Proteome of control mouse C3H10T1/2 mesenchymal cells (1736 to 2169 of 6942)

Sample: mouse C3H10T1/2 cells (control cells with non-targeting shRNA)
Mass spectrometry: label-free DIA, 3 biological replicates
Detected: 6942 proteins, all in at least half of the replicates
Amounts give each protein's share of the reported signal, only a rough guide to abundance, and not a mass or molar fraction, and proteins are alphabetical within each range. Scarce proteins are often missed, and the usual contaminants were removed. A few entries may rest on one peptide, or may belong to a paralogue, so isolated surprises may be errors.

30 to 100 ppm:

| gene name | protein |
| --- | --- |
| Abhd10 | Palmitoyl-protein thioesterase ABHD10, mitochondrial |
| Abt1 | Activator of basal transcription 1 |
| Acadsb | Short/branched chain specific acyl-CoA dehydrogenase, mitochondrial |
| Acap2 | Arf-GAP with coiled-coil, ANK repeat and PH domain-containing protein 2 |
| Acbd6 | Acyl-CoA-binding domain-containing protein 6 |
| Aco1 | Cytoplasmic aconitate hydratase |
| Acox1 | Peroxisomal acyl-coenzyme A oxidase 1 |
| Acp2 | Lysosomal acid phosphatase |
| Acsl1 | Long-chain-fatty-acid--CoA ligase 1 |
| Adar | Double-stranded RNA-specific adenosine deaminase |
| Adprh | ADP-ribosylhydrolase ARH1 |
| Afg2a | ATPase family gene 2 protein homolog A |
| Afg3l1 | Mitochondrial inner membrane m-AAA protease component AFG3L1 |
| Agfg1 | Arf-GAP domain and FG repeat-containing protein 1 |
| Agk | Acylglycerol kinase, mitochondrial |
| Akr1d1 | Aldo-keto reductase family 1 member D1 |
| Akt1s1 | Proline-rich AKT1 substrate 1 |
| Akt2 | RAC-beta serine/threonine-protein kinase |
| Aldh16a1 | Aldehyde dehydrogenase family 16 member A1 |
| Ampd3/Ampd1 | AMP deaminase 3 |
| Anapc1 | Anaphase-promoting complex subunit 1 |
| Ankh | Mineralization regulator ANKH |
| Ankmy2 | Ankyrin repeat and MYND domain-containing protein 2 |
| Ap1b1 | AP-1 complex subunit beta-1 |
| Ap1m1 | AP-1 complex subunit mu-1 |
| Apmap | Adipocyte plasma membrane-associated protein |
| Apobec3 | DNA dC->dU-editing enzyme APOBEC-3 |
| Apoo | MICOS complex subunit Mic26 |
| Araf | Serine/threonine-protein kinase A-Raf |
| Arfgap3 | ADP-ribosylation factor GTPase-activating protein 3 |
| Arhgap31 | Rho GTPase-activating protein 31 |
| Arhgef1 | Rho guanine nucleotide exchange factor 1 |
| Arhgef40 | Rho guanine nucleotide exchange factor 40 |
| Arhgef7 | Rho guanine nucleotide exchange factor 7 |
| Arih1 | E3 ubiquitin-protein ligase ARIH1 |
| Asah1 | Acid ceramidase |
| Asnsd1 | Asparagine synthetase domain-containing protein 1 |
| Ass1 | Argininosuccinate synthase |
| Atg4b | Cysteine protease ATG4B |
| Atp13a1 | Endoplasmic reticulum transmembrane helix translocase |
| Atp1b1 | Sodium/potassium-transporting ATPase subunit beta-1 |
| Atp5mk | ATP synthase F(0) complex subunit k, mitochondrial |
| Atp6v1h | V-type proton ATPase subunit H |
| Axl | Tyrosine-protein kinase receptor UFO |
| Babam2 | BRISC and BRCA1-A complex member 2 |
| Bcar1 | Breast cancer anti-estrogen resistance protein 1 |
| Bcas2 | Pre-mRNA-splicing factor SPF27 |
| Bcl2l1 | Bcl-2-like protein 1 |
| Bicra | BRD4-interacting chromatin-remodeling complex-associated protein |
| Bid | BH3-interacting domain death agonist |
| Birc6 | Dual E2 ubiquitin-conjugating enzyme/E3 ubiquitin-protein ligase BIRC6 |
| Blvrb | Flavin reductase (NADPH) |
| Bnip1 | Vesicle transport protein SEC20 |
| Bop1 | Ribosome biogenesis protein BOP1 |
| Bsg | Basigin |
| Cab39l | Calcium-binding protein 39-like |
| Camk2b/Camk2g | Calcium/calmodulin-dependent protein kinase type II subunit beta |
| Cav2 | Caveolin-2 |
| Ccdc124 | Coiled-coil domain-containing protein 124 |
| Ccdc6 | Coiled-coil domain-containing protein 6 |
| Ccdc93 | Coiled-coil domain-containing protein 93 |
| Ccs | Copper chaperone for superoxide dismutase |
| Cd2ap | CD2-associated protein |
| Cd44 | CD44 antigen |
| Cdc16 | Cell division cycle protein 16 homolog |
| Cdc23 | Cell division cycle protein 23 homolog |
| Cdc42bpb | Serine/threonine-protein kinase MRCK beta |
| Cdk9 | Cyclin-dependent kinase 9 |
| Cebpz | CCAAT/enhancer-binding protein zeta |
| Cep170 | Centrosomal protein of 170 kDa |
| Cers6 | Ceramide synthase 6 |
| Cert1 | Ceramide transfer protein |
| Ces1 | Liver carboxylesterase 1 |
| Cfap20 | Cilia- and flagella-associated protein 20 |
| Cherp | Calcium homeostasis endoplasmic reticulum protein |
| Chmp1a | Charged multivesicular body protein 1a |
| Chmp2a | Charged multivesicular body protein 2a |
| Chp1 | Calcineurin B homologous protein 1 |
| Ckap5 | Cytoskeleton-associated protein 5 |
| Clasp2 | CLIP-associating protein 2 |
| Clip2 | CAP-Gly domain-containing linker protein 2 |
| Clns1a | Methylosome subunit pICln |
| Cnot1 | CCR4-NOT transcription complex subunit 1 |
| Cnot10 | CCR4-NOT transcription complex subunit 10 |
| Cnot3 | CCR4-NOT transcription complex subunit 3 |
| Coa3 | Cytochrome c oxidase assembly factor 3 homolog, mitochondrial |
| Cog6 | Conserved oligomeric Golgi complex subunit 6 |
| Col1a2 | Collagen alpha-2(I) chain |
| Commd10 | COMM domain-containing protein 10 |
| Commd5 | COMM domain-containing protein 5 |
| Cops5 | COP9 signalosome complex subunit 5 |
| Coro1c | Coronin-1C |
| Cox7a2l | Cytochrome c oxidase subunit 7A2-like, mitochondrial |
| Cpox | Oxygen-dependent coproporphyrinogen-III oxidase, mitochondrial |
| Cpsf1 | Cleavage and polyadenylation specificity factor subunit 1 |
| Cpsf2 | Cleavage and polyadenylation specificity factor subunit 2 |
| Cpsf4 | Cleavage and polyadenylation specificity factor subunit 4 |
| Cpsf7 | Cleavage and polyadenylation specificity factor subunit 7 |
| Csnk1d | Casein kinase I isoform delta |
| Csnk2a2 | Casein kinase II subunit alpha' |
| Cstf2/Cstf2t | Cleavage stimulation factor subunit 2 |
| Cstf3 | Cleavage stimulation factor subunit 3 |
| Ctbp2 | C-terminal-binding protein 2 |
| Cttnbp2nl | CTTNBP2 N-terminal-like protein |
| Cul3 | Cullin-3 |
| Cul5 | Cullin-5 |
| Cyp1b1 | Cytochrome P450 1B1 |
| Cyp51a1 | Lanosterol 14-alpha demethylase |
| Cyth2 | Cytohesin-2 |
| Czib | CXXC motif containing zinc binding protein |
| Dbt | Lipoamide acyltransferase component of branched-chain alpha-keto acid dehydrogenase complex, mitochondrial |
| Dcaf13 | DDB1- and CUL4-associated factor 13 |
| Dcxr | L-xylulose reductase |
| Ddt | D-dopachrome decarboxylase |
| Ddx10 | Probable ATP-dependent RNA helicase DDX10 |
| Ddx20 | Probable ATP-dependent RNA helicase DDX20 |
| Ddx52 | Probable ATP-dependent RNA helicase DDX52 |
| Dennd10 | DENN domain-containing protein 10 |
| Dnajc10 | DnaJ homolog subfamily C member 10 |
| Dnajc3 | DnaJ homolog subfamily C member 3 |
| Dnm1 | Dynamin-1 |
| Dock5 | Dedicator of cytokinesis protein 5 |
| Dock7 | Dedicator of cytokinesis protein 7 |
| Dpm1 | Dolichol-phosphate mannosyltransferase subunit 1 |
| Dpm3 | Dolichol-phosphate mannosyltransferase subunit 3 |
| Dpp9 | Dipeptidyl peptidase 9 |
| Dusp3 | Dual specificity protein phosphatase 3 |
| Dvl2/Dvl3 | Segment polarity protein dishevelled homolog DVL-2 |
| Eea1 | Early endosome antigen 1 |
| Eif2b4 | Translation initiation factor eIF2B subunit delta |
| Eipr1 | EARP and GARP complex-interacting protein 1 |
| Elac2 | Zinc phosphodiesterase ELAC protein 2 |
| Emc6 | ER membrane protein complex subunit 6 |
| Enah | Protein enabled homolog |
| Epdr1 | Mammalian ependymin-related protein 1 |
| Epm2aip1 | EPM2A-interacting protein 1 |
| Erc1 | ELKS/Rab6-interacting/CAST family member 1 |
| Eri1 | 3'-5' exoribonuclease 1 |
| Ermp1 | Endoplasmic reticulum metallopeptidase 1 |
| Esyt1 | Extended synaptotagmin-1 |
| Esyt2 | Extended synaptotagmin-2 |
| Exoc7 | Exocyst complex component 7 |
| Exosc10 | Exosome complex component 10 |
| Exosc4 | Exosome complex component RRP41 |
| Fads2 | Acyl-CoA 6-desaturase |
| Fam114a1 | Protein Noxp20 |
| Fam50a | Protein FAM50A |
| Fdx1 | Adrenodoxin, mitochondrial |
| Fhip2a | FHF complex subunit HOOK interacting protein 2A |
| Fhod1 | FH1/FH2 domain-containing protein 1 |
| Flot1 | Flotillin-1 |
| Fntb | Protein farnesyltransferase subunit beta |
| Ftsj3 | pre-rRNA 2'-O-ribose RNA methyltransferase FTSJ3 |
| Fxyd5 | FXYD domain-containing ion transport regulator 5 |
| Gcat | 2-amino-3-ketobutyrate coenzyme A ligase, mitochondrial |
| Gla | Alpha-galactosidase A |
| Glb1 | Beta-galactosidase |
| Gnpda1 | Glucosamine-6-phosphate deaminase 1 |
| Gnpnat1 | Glucosamine 6-phosphate N-acetyltransferase |
| Golt1b | Vesicle transport protein GOT1B |
| Gsk3a/Gsk3b | Glycogen synthase kinase-3 alpha |
| Gtf2f1 | General transcription factor IIF subunit 1 |
| Guk1 | Guanylate kinase |
| Gys1 | Glycogen [starch] synthase, muscle |
| H6pd | GDH/6PGL endoplasmic bifunctional protein |
| Hdhd2 | Haloacid dehalogenase-like hydrolase domain-containing protein 2 |
| Heatr3 | HEAT repeat-containing protein 3 |
| Heatr6 | HEAT repeat-containing protein 6 |
| Hectd1 | E3 ubiquitin-protein ligase HECTD1 |
| Helz2 | 3'-5' exoribonuclease HELZ2 |
| Hexim1 | Protein HEXIM1 |
| Hmox1 | Heme oxygenase 1 |
| Hspa13 | Heat shock 70 kDa protein 13 |
| Idh3g | Isocitrate dehydrogenase [NAD] subunit gamma 1, mitochondrial |
| Ilkap | Integrin-linked kinase-associated serine/threonine phosphatase 2C |
| Ilvbl | 2-hydroxyacyl-CoA lyase 2 |
| Impa2 | Inositol monophosphatase 2 |
| Impact | Protein IMPACT |
| Ipo11 | Importin-11 |
| Isoc1 | Isochorismatase domain-containing protein 1 |
| Itpa | Inosine triphosphate pyrophosphatase |
| Itpr3 | Inositol 1,4,5-trisphosphate-gated calcium channel ITPR3 |
| Kctd5 | BTB/POZ domain-containing protein KCTD5 |
| Kgd4 | Alpha-ketoglutarate dehydrogenase component 4 |
| Kif11 | Kinesin-like protein KIF11 |
| Kif4 | Chromosome-associated kinesin KIF4 |
| Kifc1 | Kinesin-like protein KIFC1 |
| Klc1 | Kinesin light chain 1 |
| Klhdc4 | Kelch domain-containing protein 4 |
| Lactb2 | Endoribonuclease LACTB2 |
| Larp7 | La-related protein 7 |
| Lclat1 | Lysocardiolipin acyltransferase 1 |
| Ldhb | L-lactate dehydrogenase B chain |
| Lgalsl | Galectin-related protein |
| Lox | Protein-lysine 6-oxidase |
| Lss | Lanosterol synthase |
| Luc7l | Putative RNA-binding protein Luc7-like 1 |
| Lypla1 | Acyl-protein thioesterase 1 |
| Map2k1/Map2k2 | Dual specificity mitogen-activated protein kinase kinase 1 |
| Mapk14 | Mitogen-activated protein kinase 14 |
| Mbd3 | Methyl-CpG-binding domain protein 3 |
| Mcat | Malonyl-CoA-acyl carrier protein transacylase, mitochondrial |
| Metap2 | Methionine aminopeptidase 2 |
| Mfn1 | Mitofusin-1 |
| Mphosph10 | U3 small nucleolar ribonucleoprotein protein MPP10 |
| Mprip | Myosin phosphatase Rho-interacting protein |
| Mre11 | Double-strand break repair protein MRE11 |
| Mri1 | Methylthioribose-1-phosphate isomerase |
| Mrpl11 | Large ribosomal subunit protein uL11m |
| Mrpl16 | Large ribosomal subunit protein uL16m |
| Mrpl22 | Large ribosomal subunit protein uL22m |
| Mrpl28 | Large ribosomal subunit protein bL28m |
| Mrpl45 | Large ribosomal subunit protein mL45 |
| Mrpl47 | Large ribosomal subunit protein uL29m |
| Mrps16 | Small ribosomal subunit protein bS16m |
| Mrps22 | Small ribosomal subunit protein mS22 |
| Mrps28 | Small ribosomal subunit protein bS1m |
| Mrps30 | Large ribosomal subunit protein mL65 |
| Mrps33 | Small ribosomal subunit protein mS33 |
| Msto1 | Protein misato homolog 1 |
| Mtatp8 | ATP synthase F(0) complex subunit 8 |
| Mtco2 | Cytochrome c oxidase subunit 2 |
| Mtx1 | Metaxin-1 |
| Mtx2 | Metaxin-2 |
| Myo18a | Unconventional myosin-XVIIIa |
| Myo1b | Unconventional myosin-Ib |
| Myo1e | Unconventional myosin-Ie |
| Myo5a | Unconventional myosin-Va |
| Naa10/Naa11 | N-alpha-acetyltransferase 10 |
| Nadk2 | NAD kinase 2, mitochondrial |
| Nae1 | NEDD8-activating enzyme E1 regulatory subunit |
| Naga | Alpha-N-acetylgalactosaminidase |
| Nans | N-acetylneuraminate-9-phosphate synthase |
| Ncaph | Condensin complex subunit 2 |
| Ncoa5 | Nuclear receptor coactivator 5 |
| Ndrg1 | Protein NDRG1 |
| Ndufa9 | NADH dehydrogenase [ubiquinone] 1 alpha subcomplex subunit 9, mitochondrial |
| Ndufb7 | NADH dehydrogenase [ubiquinone] 1 beta subcomplex subunit 7 |
| Ndufs8 | NADH dehydrogenase [ubiquinone] iron-sulfur protein 8, mitochondrial |
| Nedd4l | E3 ubiquitin-protein ligase NEDD4-like |
| Nelfe | Negative elongation factor E |
| Nfib | Nuclear factor 1 B-type |
| Nfu1 | NFU1 iron-sulfur cluster scaffold homolog, mitochondrial |
| Nif3l1 | NIF3-like protein 1 |
| Nit2 | Omega-amidase NIT2 |
| Nle1 | Notchless protein homolog 1 |
| Nol11 | Nucleolar protein 11 |
| Nomo1 | BOS complex subunit NOMO1 |
| Nop14 | Nucleolar protein 14 |
| Nrbp1 | Nuclear receptor-binding protein |
| Nsmce2 | E3 SUMO-protein ligase NSE2 |
| Nucb2 | Nucleobindin-2 |
| Nudt10/Nudt11/Nudt4 | Diphosphoinositol polyphosphate phosphohydrolase 3-alpha |
| Nufip2 | FMR1-interacting protein NUFIP2 |
| Nup133 | Nuclear pore complex protein Nup133 |
| Nup160 | Nuclear pore complex protein Nup160 |
| Oasl2 | 2'-5'-oligoadenylate synthase-like protein 2 |
| Oga | Protein O-GlcNAcase |
| Ogfr | Opioid growth factor receptor |
| Osbp | Oxysterol-binding protein 1 |
| Otud4 | OTU domain-containing protein 4 |
| Parn | Poly(A)-specific ribonuclease PARN |
| Parp12 | Protein mono-ADP-ribosyltransferase PARP12 |
| Paxbp1 | PAX3- and PAX7-binding protein 1 |
| Pc | Pyruvate carboxylase, mitochondrial |
| Pcid2 | PCI domain-containing protein 2 |
| Pdcd10 | Programmed cell death protein 10 |
| Pds5a | Sister chromatid cohesion protein PDS5 homolog A |
| Peak1 | Inactive tyrosine-protein kinase PEAK1 |
| Pef1 | Peflin |
| Pfdn2 | Prefoldin subunit 2 |
| Pfkfb4 | 6-phosphofructo-2-kinase/fructose-2,6-bisphosphatase 4 |
| Pgls | 6-phosphogluconolactonase |
| Phldb2 | Pleckstrin homology-like domain family B member 2 |
| Phpt1 | 14 kDa phosphohistidine phosphatase |
| Plod2 | Procollagen-lysine,2-oxoglutarate 5-dioxygenase 2 |
| Pmpcb | Mitochondrial-processing peptidase subunit beta |
| Pold1 | DNA polymerase delta catalytic subunit |
| Polr2h | DNA-directed RNA polymerases I, II, and III subunit RPABC3 |
| Pon2 | Serum paraoxonase/arylesterase 2 |
| Ppil4 | Peptidyl-prolyl cis-trans isomerase-like 4 |
| Ppp1r14b | Protein phosphatase 1 regulatory subunit 14B |
| Ppp4c | Serine/threonine-protein phosphatase 4 catalytic subunit |
| Ppp4r3b | Serine/threonine-protein phosphatase 4 regulatory subunit 3B |
| Ppp5c | Serine/threonine-protein phosphatase 5 |
| Ppp6r3 | Serine/threonine-protein phosphatase 6 regulatory subunit 3 |
| Ppwd1 | Peptidylprolyl isomerase domain and WD repeat-containing protein 1 |
| Prim1 | DNA primase small subunit |
| Prim2 | DNA primase large subunit |
| Prkaca/Prkacb | cAMP-dependent protein kinase catalytic subunit alpha |
| Prkca | Protein kinase C alpha type |
| Prkdc | DNA-dependent protein kinase catalytic subunit |
| Prkra | Interferon-inducible double-stranded RNA-dependent protein kinase activator A |
| Prmt3 | Protein arginine N-methyltransferase 3 |
| Prpf4 | U4/U6 small nuclear ribonucleoprotein Prp4 |
| Prpsap1 | Phosphoribosyl pyrophosphate synthase-associated protein 1 |
| Prrc1 | Protein PRRC1 |
| Psmd9 | 26S proteasome non-ATPase regulatory subunit 9 |
| Ptk2 | Focal adhesion kinase 1 |
| Ptpn2 | Tyrosine-protein phosphatase non-receptor type 2 |
| Ptrh2 | Peptidyl-tRNA hydrolase 2, mitochondrial |
| Pus1 | Pseudouridylate synthase 1 homolog |
| Rab23 | Ras-related protein Rab-23 |
| Rab3gap1 | Rab3 GTPase-activating protein catalytic subunit |
| Rab5a | Ras-related protein Rab-5A |
| Rabgap1 | Rab GTPase-activating protein 1 |
| Rabggtb | Geranylgeranyl transferase type-2 subunit beta |
| Rad50 | DNA repair protein RAD50 |
| Rae1 | mRNA export factor |
| Rap1gds1 | Rap1 GTPase-GDP dissociation stimulator 1 |
| Rbm12 | RNA-binding protein 12 |
| Rbm17 | Splicing factor 45 |
| Rbm4/Rbm4b | RNA-binding protein 4 |
| Rbsn | Rabenosyn-5 |
| Rer1 | Protein RER1 |
| Rhot1 | Mitochondrial Rho GTPase 1 |
| Rida | 2-iminobutanoate/2-iminopropanoate deaminase |
| Rin1 | Ras and Rab interactor 1 |
| Riok1 | Serine/threonine-protein kinase RIO1 |
| Riox2 | Ribosomal oxygenase 2 |
| Rnaseh2a | Ribonuclease H2 subunit A |
| Rnmt | mRNA cap guanine-N(7) methyltransferase |
| Rpp25l | Ribonuclease P protein subunit p25-like protein |
| Rpp30 | Ribonuclease P protein subunit p30 |
| Rprd1b | Regulation of nuclear pre-mRNA domain-containing protein 1B |
| Rps6ka3 | Ribosomal protein S6 kinase alpha-3 |
| Rras | Ras-related protein R-Ras |
| Rrp1b | Ribosomal RNA processing protein 1 homolog B |
| RtcA | RNA 3'-terminal phosphate cyclase |
| Rwdd4 | RWD domain-containing protein 4 |
| Sap30bp | SAP30-binding protein |
| Sart3 | Spliceosome associated factor 3, U4/U6 recycling protein |
| Sash1 | SAM and SH3 domain-containing protein 1 |
| Scaf8/Scaf4 | SR-related and CTD-associated factor 8 |
| Sccpdh | Saccharopine dehydrogenase-like oxidoreductase |
| Scfd1 | Sec1 family domain-containing protein 1 |
| Scpep1 | Retinoid-inducible serine carboxypeptidase |
| Scrib | Protein scribble homolog |
| Scyl1 | N-terminal kinase-like protein |
| Sec24a | Protein transport protein Sec24A |
| Serhl | Serine hydrolase-like protein |
| Serinc1 | Serine incorporator 1 |
| Sh3bgrl3 | SH3 domain-binding glutamic acid-rich-like protein 3 |
| Sh3glb2 | Endophilin-B2 |
| Skic2 | Superkiller complex protein 2 |
| Skic3 | Superkiller complex protein 3 |
| Slc16a1 | Monocarboxylate transporter 1 |
| Slc25a1 | Tricarboxylate transport protein, mitochondrial |
| Slc38a7 | Sodium-coupled neutral amino acid transporter 7 |
| Slc6a11 | Sodium- and chloride-dependent GABA transporter 3 |
| Slx9 | Ribosome biogenesis protein SLX9 homolog |
| Smarce1 | SWI/SNF-related matrix-associated actin-dependent regulator of chromatin subfamily E member 1 |
| Smchd1 | Structural maintenance of chromosomes flexible hinge domain-containing protein 1 |
| Snap29 | Synaptosomal-associated protein 29 |
| Snrnp27 | U4/U6.U5 small nuclear ribonucleoprotein 27 kDa protein |
| Snrpa | U1 small nuclear ribonucleoprotein A |
| Snrpb2 | U2 small nuclear ribonucleoprotein B'' |
| Snx17 | Sorting nexin-17 |
| Snx18 | Sorting nexin-18 |
| Spcs2 | Signal peptidase complex subunit 2 |
| Spg21 | Maspardin |
| Src/Fyn/Yes1 | Proto-oncogene tyrosine-protein kinase Src |
| Srrm1 | Serine/arginine repetitive matrix protein 1 |
| Srsf10 | Serine/arginine-rich splicing factor 10 |
| Stam2 | Signal transducing adapter molecule 2 |
| Stat2 | Signal transducer and activator of transcription 2 |
| Stat3 | Signal transducer and activator of transcription 3 |
| Stat5a/Stat5b | Signal transducer and activator of transcription 5A |
| Stau1 | Double-stranded RNA-binding protein Staufen homolog 1 |
| Steep1 | STING ER exit protein |
| Stk3 | Serine/threonine-protein kinase 3 |
| Strn3 | Striatin-3 |
| Stx6 | Syntaxin-6 |
| Stx8 | Syntaxin-8 |
| Supt6h | Transcription elongation factor SPT6 |
| Swap70 | Switch-associated protein 70 |
| Swi5 | DNA repair protein SWI5 homolog |
| Syne3 | Nesprin-3 |
| Sypl1 | Synaptophysin-like protein 1 |
| Tab1 | TGF-beta-activated kinase 1 and MAP3K7-binding protein 1 |
| Tbcd | Tubulin-specific chaperone D |
| Tbce | Tubulin-specific chaperone E |
| Tbl2 | Transducin beta-like protein 2 |
| Tbl3 | Transducin beta-like protein 3 |
| Tbrg4 | FAST kinase domain-containing protein 4 |
| Tex10 | Testis-expressed protein 10 |
| Thg1l | Probable tRNA(His) guanylyltransferase |
| Thumpd3 | tRNA (guanine(6)-N(2))-methyltransferase THUMP3 |
| Timm44 | Mitochondrial import inner membrane translocase subunit TIM44 |
| Tm9sf1 | Transmembrane 9 superfamily member 1 |
| Tmed2 | Transmembrane emp24 domain-containing protein 2 |
| Tmem126a | Transmembrane protein 126A |
| Tmem19 | Transmembrane protein 19 |
| Tnik/Map4k4/Mink1 | Traf2 and NCK-interacting protein kinase |
| Tnpo3 | Transportin-3 |
| Tns3 | Tensin-3 |
| Tomm22 | Mitochondrial import receptor subunit TOM22 homolog |
| Tprkb | EKC/KEOPS complex subunit Tprkb |
| Tradd | Tumor necrosis factor receptor type 1-associated DEATH domain protein |
| Trim3 | Tripartite motif-containing protein 3 |
| Trip10 | Cdc42-interacting protein 4 |
| Trip13 | Pachytene checkpoint protein 2 homolog |
| Trmt1 | tRNA (guanine(26)-N(2))-dimethyltransferase |
| Trmt5 | tRNA (guanine(37)-N(1))-methyltransferase |
| Tsnax | Translin-associated protein X |
| U2surp | U2 snRNP-associated SURP motif-containing protein |
| Uap1 | UDP-N-acetylhexosamine pyrophosphorylase |
| Uba3 | NEDD8-activating enzyme E1 catalytic subunit |
| Ube3c | Ubiquitin-protein ligase E3C |
| Ubqln2 | Ubiquilin-2 |
| Ubr2 | E3 ubiquitin-protein ligase UBR2 |
| Ubr4 | E3 ubiquitin-protein ligase UBR4 |
| Uchl5 | Ubiquitin carboxyl-terminal hydrolase isozyme L5 |
| Ufl1 | E3 UFM1-protein ligase 1 |
| Uprt | Uracil phosphoribosyltransferase homolog |
| Usp47 | Ubiquitin carboxyl-terminal hydrolase 47 |
| Utp18 | U3 small nucleolar RNA-associated protein 18 homolog |
| Utp3 | Something about silencing protein 10 |
| Utp4 | U3 small nucleolar RNA-associated protein 4 homolog |
| Vps35l | VPS35 endosomal protein-sorting factor-like |
| Vti1b | Vesicle transport through interaction with t-SNAREs homolog 1B |
| Wasf2 | Actin-binding protein WASF2 |
| Washc1 | WASH complex subunit 1 |
| Washc5 | WASH complex subunit 5 |
| Wasl | Actin nucleation-promoting factor WASL |
| Wdhd1 | WD repeat and HMG-box DNA-binding protein 1 |
| Wdr46 | WD repeat-containing protein 46 |
| Wdr74 | WD repeat-containing protein 74 |
| Wdr75 | WD repeat-containing protein 75 |
| Xpot | Exportin-T |
| Zbtb8os | Protein archease |
| Zc3h15 | Zinc finger CCCH domain-containing protein 15 |
| Zdhhc20 | Palmitoyltransferase ZDHHC20 |
| Znf598 | E3 ubiquitin-protein ligase ZNF598 |